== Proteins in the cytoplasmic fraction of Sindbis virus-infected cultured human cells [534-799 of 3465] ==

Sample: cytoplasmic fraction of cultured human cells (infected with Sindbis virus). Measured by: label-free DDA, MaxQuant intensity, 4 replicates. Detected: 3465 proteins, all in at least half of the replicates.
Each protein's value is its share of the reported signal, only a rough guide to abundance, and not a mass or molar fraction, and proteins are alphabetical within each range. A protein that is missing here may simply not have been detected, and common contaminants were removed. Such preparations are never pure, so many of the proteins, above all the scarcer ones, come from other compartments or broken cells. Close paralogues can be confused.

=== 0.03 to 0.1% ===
ACO2, Aconitate hydratase, mitochondrial | known location: mitochondrion
ATP1B3, Sodium/potassium-transporting ATPase subunit beta-3 | known location: apical cell membrane and basolateral cell membrane
BLMH, Bleomycin hydrolase | known location: cytoplasm and cytoplasmic granule
BOLA2, BolA-like protein 2 | known location: cytoplasm and nucleus
CDV3, Protein CDV3 homolog | known location: cytoplasm
CKMT1A, Creatine kinase U-type, mitochondrial | known location: mitochondrion
CYB5B, Cytochrome b5 type B | known location: mitochondrion
EPB41L2, Band 4.1-like protein 2 | known location: cytoplasm and cytoskeleton
ETFA, Electron transfer flavoprotein subunit alpha, mitochondrial | known location: mitochondrion
HNRNPA0, Heterogeneous nuclear ribonucleoprotein A0 | known location: nucleus
HNRNPR, Heterogeneous nuclear ribonucleoprotein R | known location: nucleus and microsome
IDH3A, Isocitrate dehydrogenase [NAD] subunit alpha, mitochondrial | known location: mitochondrion
NSFL1C, NSFL1 cofactor p47 | known location: nucleus and Golgi
PUF60, Poly(U)-binding-splicing factor PUF60 | known location: nucleus
RAD23B, UV excision repair protein RAD23 homolog B | known location: nucleus and cytoplasm
RCN1, Reticulocalbin-1 | known location: endoplasmic reticulum
RPL35A, Large ribosomal subunit protein eL33 | known location: cytoplasm
SF3A3, Splicing factor 3A subunit 3 | known location: nucleus
TUBB6, Tubulin beta-6 chain | known location: cytoplasm and cytoskeleton

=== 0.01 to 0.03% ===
ABCF2, ATP-binding cassette sub-family F member 2
ACAA2, 3-ketoacyl-CoA thiolase, mitochondrial | known location: mitochondrion
ACAT2, Acetyl-CoA acetyltransferase, cytosolic | known location: cytoplasm and cytosol
ACBD3, Golgi resident protein GCP60 | known location: Golgi and mitochondrion
ACSL3, Fatty acid CoA ligase Acsl3 | known location: mitochondrion and peroxisome
ACTR2, Actin-related protein 2 | known location: cytoplasm and cytoskeleton
ADH5, Alcohol dehydrogenase class-3 | known location: cytoplasm
AHSA1, Activator of 90 kDa heat shock protein ATPase homolog 1 | known location: cytoplasm and cytosol
AKR1A1, Aldo-keto reductase family 1 member A1 | known location: cytoplasm and cytosol
ALDH2, Aldehyde dehydrogenase, mitochondrial | known location: mitochondrion
ANP32A, Acidic leucine-rich nuclear phosphoprotein 32 family member A | known location: nucleus and cytoplasm
ANP32E, Acidic leucine-rich nuclear phosphoprotein 32 family member E | known location: cytoplasm and nucleus
ANXA11, Annexin A11 | known location: cytoplasm and melanosome
AP1B1, AP-1 complex subunit beta-1 | known location: Golgi and cytoplasmic vesicle
API5, Apoptosis inhibitor 5 | known location: nucleus and cytoplasm
ARPC2, Actin-related protein 2/3 complex subunit 2 | known location: cytoplasm and cytoskeleton
ATAD3A, ATPase family AAA domain-containing protein 3A | known location: mitochondrion
ATP6V1A, V-type proton ATPase catalytic subunit A | known location: cytoplasm and cytosol
ATXN2L, Ataxin-2-like protein | known location: membrane and cytoplasm
BAG6, Large proline-rich protein BAG6 | known location: cytoplasm and cytosol
BANF1, Barrier-to-autointegration factor | known location: nucleus and chromosome
BLVRB, Flavin reductase (NADPH) | known location: cytoplasm
BUB3, Mitotic checkpoint protein BUB3 | known location: nucleus and chromosome
BZW1, eIF5-mimic protein 2
BZW2, eIF5-mimic protein 1 | known location: cytoplasm
CA2, Carbonic anhydrase 2 | known location: cytoplasm and cell membrane
CAPZA2, F-actin-capping protein subunit alpha-2
CBX3, Chromobox protein homolog 3 | known location: nucleus
CCDC124, Coiled-coil domain-containing protein 124 | known location: cytoplasm and cytoskeleton
CCDC47, PAT complex subunit CCDC47 | known location: endoplasmic reticulum and rough endoplasmic reticulum membrane
CENPF, Centromere protein F | known location: cytoplasm and perinuclear region
CHD4, Chromodomain-helicase-DNA-binding protein 4 | known location: nucleus and cytoplasm
CHORDC1, Cysteine and histidine-rich domain-containing protein 1
CLINT1, Clathrin interactor 1 | known location: cytoplasm and perinuclear region
CLNS1A, Methylosome subunit pICln | known location: cytoplasm and cytosol
CLTA, Clathrin light chain A | known location: cytoplasmic vesicle membrane and membrane
CMPK1, UMP-CMP kinase | known location: nucleus and cytoplasm
CNDP2, Cytosolic non-specific dipeptidase | known location: cytoplasm
CNN3, Calponin-3
COPS2, COP9 signalosome complex subunit 2 | known location: cytoplasm and nucleus
COPS4, COP9 signalosome complex subunit 4 | known location: cytoplasm and nucleus
COPS6, COP9 signalosome complex subunit 6 | known location: nucleus and cytoplasm
COX4I1, Cytochrome c oxidase subunit 4 isoform 1, mitochondrial | known location: mitochondrion
CRKL, Crk-like protein
CSNK2A1/CSNK2A3, Casein kinase II subunit alpha | known location: nucleus
CUL1, Cullin-1
DARS2, Aspartate--tRNA ligase, mitochondrial | known location: mitochondrion
DAZAP1, DAZ-associated protein 1 | known location: cytoplasm and nucleus
DDX19A/DDX19B, ATP-dependent RNA helicase DDX19A | known location: cytoplasm and nucleus
DDX42, ATP-dependent RNA helicase DDX42 | known location: cytoplasm and nucleus
DIS3, Exosome complex exonuclease RRP44 | known location: cytoplasm and nucleus
DNAJA1, DnaJ homolog subfamily A member 1 | known location: membrane and cytoplasm
DNAJB11, DnaJ homolog subfamily B member 11 | known location: endoplasmic reticulum
DNAJC7, DnaJ homolog subfamily C member 7 | known location: cytoplasm and nucleus
DNM2, Dynamin-2 | known location: cytoplasm and cytoskeleton
DPYSL3, Dihydropyrimidinase-related protein 3 | known location: cytoplasm and cell projection
DRG1, Developmentally-regulated GTP-binding protein 1 | known location: nucleus and cytoplasm
DYNC1LI1, Cytoplasmic dynein 1 light intermediate chain 1 | known location: cytoplasm and chromosome
EBP, 3-beta-hydroxysteroid-Delta(8),Delta(7)-isomerase | known location: endoplasmic reticulum and nucleus
ECPAS, Proteasome adapter and scaffold protein ECM29 | known location: endoplasmic reticulum and endosome
EDF1, Endothelial differentiation-related factor 1 | known location: cytoplasm and nucleus
EIF1AX/EIF1AY, Eukaryotic translation initiation factor 1A, X-chromosomal | known location: cytoplasm
EIF2A, Eukaryotic translation initiation factor 2A
EIF2S2, Eukaryotic translation initiation factor 2 subunit 2 | known location: cytoplasm and cytosol
EIF3H, Eukaryotic translation initiation factor 3 subunit H | known location: cytoplasm
EIF3J, Eukaryotic translation initiation factor 3 subunit J | known location: cytoplasm
EIF4B, Eukaryotic translation initiation factor 4B
EIF4G2, Eukaryotic translation initiation factor 4 gamma 2
EIF6, Eukaryotic translation initiation factor 6 | known location: cytoplasm and nucleus
ELAVL1, ELAV-like protein 1 | known location: cytoplasm and nucleus
ELP1, Elongator complex protein 1 | known location: cytoplasm and nucleus
EMD, Emerin | known location: nucleus
EPB41, Protein 4.1 | known location: cytoplasm and cytoskeleton
EPB41L3, Band 4.1-like protein 3 | known location: cytoplasm and cytoskeleton
EPPK1, Epiplakin | known location: cytoplasm and cytoskeleton
ERP29, Endoplasmic reticulum resident protein 29 | known location: endoplasmic reticulum and melanosome
ESYT1, Extended synaptotagmin-1 | known location: endoplasmic reticulum and cell membrane
ETFB, Electron transfer flavoprotein subunit beta | known location: mitochondrion
EVPL, Envoplakin | known location: cell junction and desmosome
FAU, Ubiquitin-like FUBI-ribosomal protein eS30 fusion protein | known location: cytoplasm and nucleus
FH, Fumarate hydratase, mitochondrial | known location: mitochondrion and cytoplasm
FUBP3, Far upstream element-binding protein 3 | known location: nucleus
GDI1, Rab GDP dissociation inhibitor alpha | known location: cytoplasm and Golgi
GFPT1, Glutamine--fructose-6-phosphate aminotransferase [isomerizing] 1
GLOD4, Glyoxalase domain-containing protein 4 | known location: mitochondrion
GRPEL1, GrpE protein homolog 1, mitochondrial | known location: mitochondrion
GRSF1, G-rich sequence factor 1 | known location: mitochondrion and cytoplasm
GSTP1, Glutathione S-transferase P | known location: cytoplasm and mitochondrion
HADHA, Trifunctional enzyme subunit alpha, mitochondrial | known location: mitochondrion
HADHB, Trifunctional enzyme subunit beta, mitochondrial | known location: mitochondrion and endoplasmic reticulum
HAT1, Histone acetyltransferase type B catalytic subunit | known location: nucleus and mitochondrion
HBS1L, HBS1-like protein | known location: cytoplasm
HCFC1, Host cell factor 1 | known location: cytoplasm and nucleus
HDAC2, Histone deacetylase 2 | known location: nucleus and cytoplasm
HMGB3, High mobility group protein B3 | known location: nucleus and chromosome
HNRNPUL1, Heterogeneous nuclear ribonucleoprotein U-like protein 1 | known location: nucleus
HSD17B12, Very-long-chain 3-oxoacyl-CoA reductase | known location: endoplasmic reticulum
HSPA4L, Heat shock 70 kDa protein 4L | known location: cytoplasm and nucleus
HUWE1, E3 ubiquitin-protein ligase HUWE1 | known location: cytoplasm and nucleus
IARS2, Isoleucine--tRNA ligase, mitochondrial | known location: mitochondrion
IDE, Insulin-degrading enzyme | known location: cytoplasm and cytosol
IDH1, Isocitrate dehydrogenase [NADP] cytoplasmic | known location: cytoplasm and cytosol
IDH3B, Isocitrate dehydrogenase [NAD] subunit beta, mitochondrial | known location: mitochondrion
IPO4, Importin-4 | known location: cytoplasm and nucleus
JPT2, Jupiter microtubule associated homolog 2 | known location: cytoplasm and nucleus
KIFBP, KIF-binding protein | known location: cytoplasm and cytoskeleton
KLC1, Kinesin light chain 1 | known location: cell projection and growth cone
LAP3, Cytosol aminopeptidase | known location: cytoplasm
LARP1, La-related protein 1 | known location: cytoplasm and cytoplasmic granule
LBR, Delta(14)-sterol reductase LBR | known location: nucleus and endoplasmic reticulum
LMAN1, Protein ERGIC-53 | known location: endoplasmic reticulum and Golgi
LMAN2, Vesicular integral-membrane protein VIP36 | known location: endoplasmic reticulum and Golgi
LONP1, Lon protease homolog, mitochondrial | known location: mitochondrion
LRRC47, Leucine-rich repeat-containing protein 47
LSM14A, Protein LSM14 homolog A | known location: cytoplasm and p-body
MAP2K1, Dual specificity mitogen-activated protein kinase kinase 1 | known location: cytoplasm and cytoskeleton
MCMBP, Mini-chromosome maintenance complex-binding protein | known location: nucleus
METAP2, Methionine aminopeptidase 2 | known location: cytoplasm
MPI, Mannose-6-phosphate isomerase | known location: cytoplasm
MRPL13, Large ribosomal subunit protein uL13m | known location: mitochondrion
MRTO4, mRNA turnover protein 4 homolog | known location: nucleus and nucleolus
MSH2, DNA mismatch repair protein Msh2 | known location: nucleus and chromosome
MSH6, DNA mismatch repair protein Msh6 | known location: nucleus and chromosome
MTPN, Myotrophin | known location: cytoplasm and nucleus
MYBBP1A, Myb-binding protein 1A | known location: cytoplasm and nucleus
MYG1, MYG1 exonuclease | known location: nucleus and nucleoplasm
MYO6, Unconventional myosin-VI | known location: Golgi and nucleus
NANS, N-acetylneuraminate-9-phosphate synthase
NCAPD2, Condensin complex subunit 1 | known location: nucleus and cytoplasm
NDRG1, Protein NDRG1 | known location: cytoplasm and cytosol
NMT1, Glycylpeptide N-tetradecanoyltransferase 1 | known location: cytoplasm and cytosol
NSF, Vesicle-fusing ATPase | known location: cytoplasm
NUDT19, Acyl-coenzyme A diphosphatase NUDT19 | known location: peroxisome
NUDT21, Cleavage and polyadenylation specificity factor subunit 5 | known location: nucleus and cytoplasm
NUDT5, ADP-sugar pyrophosphatase | known location: nucleus
NUP155, Nuclear pore complex protein Nup155 | known location: nucleus and nuclear pore complex
OTUB1, Ubiquitin thioesterase OTUB1 | known location: cytoplasm
PAK2, Serine/threonine-protein kinase PAK 2 | known location: cytoplasm and nucleus
PDAP1, 28 kDa heat- and acid-stable phosphoprotein
PDCD6, Programmed cell death protein 6 | known location: endoplasmic reticulum and cytoplasmic vesicle
PDLIM1, PDZ and LIM domain protein 1 | known location: cytoplasm and cytoskeleton
PDLIM5, PDZ and LIM domain protein 5 | known location: postsynaptic density and presynapse
PEPD, Xaa-Pro dipeptidase
PFDN2, Prefoldin subunit 2 | known location: nucleus and cytoplasm
PFKL, ATP-dependent 6-phosphofructokinase, liver type | known location: cytoplasm
PFKM, ATP-dependent 6-phosphofructokinase, muscle type | known location: cytoplasm
PGLS, 6-phosphogluconolactonase | known location: cytoplasm
PGM2, Phosphopentomutase | known location: cytoplasm and cytosol
PGRMC1, Membrane-associated progesterone receptor component 1 | known location: microsome membrane and smooth endoplasmic reticulum membrane
PIN1, Peptidyl-prolyl cis-trans isomerase NIMA-interacting 1 | known location: nucleus and cytoplasm
PIN4, Peptidyl-prolyl cis-trans isomerase NIMA-interacting 4 | known location: nucleus and nucleolus
PPAT, Amidophosphoribosyltransferase
PPM1G, Protein phosphatase 1G | known location: cytoplasm and membrane
PPP1CA, Serine/threonine-protein phosphatase PP1-alpha catalytic subunit | known location: cytoplasm and nucleus
PPP2CA/PPP2CB, Serine/threonine-protein phosphatase 2A catalytic subunit alpha isoform | known location: cytoplasm and nucleus
PRPF19, Pre-mRNA-processing factor 19 | known location: nucleus and nucleoplasm
PRPSAP2, Phosphoribosyl pyrophosphate synthase-associated protein 2
PRRC2C, Protein PRRC2C | known location: cytoplasm and stress granule
PSMA2, Proteasome subunit alpha type-2 | known location: cytoplasm and nucleus
PSMA4, Proteasome subunit alpha type-4 | known location: cytoplasm and nucleus
PSMB2, Proteasome subunit beta type-2 | known location: cytoplasm and nucleus
PSMB3, Proteasome subunit beta type-3 | known location: cytoplasm and nucleus
PSMB6, Proteasome subunit beta type-6 | known location: cytoplasm and nucleus
PSMD12, 26S proteasome non-ATPase regulatory subunit 12
PSMD14, 26S proteasome non-ATPase regulatory subunit 14
PSMD4/PIPSL, 26S proteasome non-ATPase regulatory subunit 4
PSMD8, 26S proteasome non-ATPase regulatory subunit 8
PTGES3, Prostaglandin E synthase 3 | known location: cytoplasm
PYGL, Glycogen phosphorylase, liver form | known location: cytoplasm and cytosol
RAB14, Ras-related protein Rab-14 | known location: recycling endosome and early endosome membrane
RAB2A, Ras-related protein Rab-2A | known location: endoplasmic reticulum and melanosome
RAB6A, Ras-related protein Rab-6A | known location: Golgi and cytoplasmic vesicle
RAP1B/RAP1A/RAP1BL, Ras-related protein Rap-1b | known location: cell membrane and cytoplasm
RBM12, RNA-binding protein 12 | known location: nucleus
RBM17, Splicing factor 45 | known location: nucleus
RCC1, Regulator of chromosome condensation | known location: nucleus and chromosome
RCN2, Reticulocalbin-2 | known location: endoplasmic reticulum
RDX, Radixin | known location: cell membrane and cytoplasm
RECQL, ATP-dependent DNA helicase Q1 | known location: nucleus
RHOA, Transforming protein RhoA | known location: cell membrane and cytoplasm
RNPEP, Aminopeptidase B | known location: secreted
RPA2, Replication protein A 32 kDa subunit | known location: nucleus and pml body
RPL30, Large ribosomal subunit protein eL30 | known location: cytoplasm
RPL37A, Large ribosomal subunit protein eL43 | known location: cytoplasm
RPS15, Small ribosomal subunit protein uS19 | known location: cytoplasm
RPS29, Small ribosomal subunit protein uS14 | known location: cytoplasm and cytosol
SAR1A, Small COPII coat GTPase SAR1A | known location: endoplasmic reticulum and Golgi
SDHA, Succinate dehydrogenase [ubiquinone] flavoprotein subunit, mitochondrial | known location: mitochondrion
SDHB, Succinate dehydrogenase [ubiquinone] iron-sulfur subunit, mitochondrial | known location: mitochondrion
SEC22B, Vesicle-trafficking protein SEC22b | known location: endoplasmic reticulum and Golgi
SEC23IP, SEC23-interacting protein | known location: cytoplasmic vesicle and copii-coated vesicle membrane
SEC31A, Protein transport protein Sec31A | known location: cytoplasm and cytoplasmic vesicle
SEC63, Translocation protein SEC63 homolog | known location: endoplasmic reticulum
SEPTIN11, Septin-11 | known location: cytoplasm and cytoskeleton
SEPTIN7, Septin-7 | known location: cytoplasm and chromosome
SF1, Splicing factor 1 | known location: nucleus
SLC16A1, Monocarboxylate transporter 1 | known location: cell membrane and basolateral cell membrane
SLC25A11, Mitochondrial 2-oxoglutarate/malate carrier protein | known location: mitochondrion
SLC3A2, Amino acid transporter heavy chain SLC3A2 | known location: apical cell membrane and cell membrane
SMAP, Small acidic protein
SMS, Spermine synthase
SNRPA1, U2 small nuclear ribonucleoprotein A' | known location: nucleus
SNX2, Sorting nexin-2 | known location: early endosome membrane and cell projection
SPAG9, C-Jun-amino-terminal kinase-interacting protein 4 | known location: cytoplasm and perinuclear region
SPTAN1, Spectrin alpha chain, non-erythrocytic 1 | known location: cytoplasm and cytoskeleton
SRP68, Signal recognition particle subunit SRP68 | known location: cytoplasm and nucleus
SRRT, Serrate RNA effector molecule homolog | known location: nucleus and nucleoplasm
SRSF3, Serine/arginine-rich splicing factor 3 | known location: nucleus and cytoplasm
SSBP1, Single-stranded DNA-binding protein, mitochondrial | known location: mitochondrion
STAU1, Double-stranded RNA-binding protein Staufen homolog 1 | known location: cytoplasm and rough endoplasmic reticulum
STOML2, Stomatin-like protein 2, mitochondrial | known location: cell membrane and mitochondrion
STUB1, E3 ubiquitin-protein ligase CHIP | known location: cytoplasm and nucleus
SUGT1, Protein SGT1 homolog | known location: cytoplasm and nucleus
SULT1A1/SULT1A2, Sulfotransferase 1A1 | known location: cytoplasm
TARDBP, TAR DNA-binding protein 43 | known location: nucleus and cytoplasm
TBCB, Tubulin-folding cofactor B | known location: cytoplasm and cytoskeleton
TCERG1, Transcription elongation regulator 1 | known location: nucleus
TCOF1, Treacle protein | known location: nucleus and nucleolus
TECR, Very-long-chain enoyl-CoA reductase | known location: endoplasmic reticulum
TIMM50, Mitochondrial import inner membrane translocase subunit TIM50 | known location: mitochondrion and nucleus
TMED10, Transmembrane emp24 domain-containing protein 10 | known location: endoplasmic reticulum and Golgi
TOMM22, Mitochondrial import receptor subunit TOM22 homolog | known location: mitochondrion
TOMM34, Mitochondrial import receptor subunit TOM34 | known location: cytoplasm and mitochondrion
TOMM40, Mitochondrial import receptor subunit TOM40 homolog | known location: mitochondrion
TOMM70, Mitochondrial import receptor subunit TOM70 | known location: mitochondrion
TPP2, Tripeptidyl-peptidase 2 | known location: cytoplasm and nucleus
TRIP13, Pachytene checkpoint protein 2 homolog
TSFM, Elongation factor Ts, mitochondrial | known location: mitochondrion
TSN, Translin | known location: cytoplasm and nucleus
TXLNA, Alpha-taxilin
TXNL1, Thioredoxin-like protein 1 | known location: cytoplasm and nucleus
UBE2I, SUMO-conjugating enzyme UBC9 | known location: nucleus and cytoplasm
UBE2L3, Ubiquitin-conjugating enzyme E2 L3 | known location: nucleus and cytoplasm
UBE2O, (E3-independent) E2 ubiquitin-conjugating enzyme | known location: cytoplasm and nucleus
UMPS, Uridine 5'-monophosphate synthase
UQCRC1, Cytochrome b-c1 complex subunit 1, mitochondrial | known location: mitochondrion
UQCRC2, Cytochrome b-c1 complex subunit 2, mitochondrial | known location: mitochondrion
USO1, General vesicular transport factor p115 | known location: cytoplasm and cytosol
USP9X, Ubiquitin carboxyl-terminal hydrolase 9X | known location: cytoplasm and cytosol
VAPA, Vesicle-associated membrane protein-associated protein A | known location: endoplasmic reticulum and cell membrane
VAT1, Synaptic vesicle membrane protein VAT-1 homolog | known location: cytoplasm and mitochondrion
VIM, Vimentin | known location: cytoplasm and cytoskeleton
VPS26A, Vacuolar protein sorting-associated protein 26A | known location: cytoplasm and endosome membrane
WDR77, Methylosome protein WDR77 | known location: nucleus and cytoplasm
XPO5, Exportin-5 | known location: nucleus and cytoplasm
YWHAG, 14-3-3 protein gamma | known location: cytoplasm and cytosol
YWHAH, 14-3-3 protein eta